**Chlorocebus sabaeus FAT1 – FAT atypical cadherin 1**

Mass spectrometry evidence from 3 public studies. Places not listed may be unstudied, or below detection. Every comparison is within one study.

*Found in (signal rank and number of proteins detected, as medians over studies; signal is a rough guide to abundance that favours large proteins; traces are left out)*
Vero E6 cells: no. 1500 of 5100 (2 studies, 1100 to 1900)
Vero E6 cells (Chlorocebus sabaeus with Severe acute respiratory syndrome coronavirus 2): no. 1800 of 5200 (2 studies, 1400 to 2100)
COS-7 cells: no. 2400 of 7900 (1 study)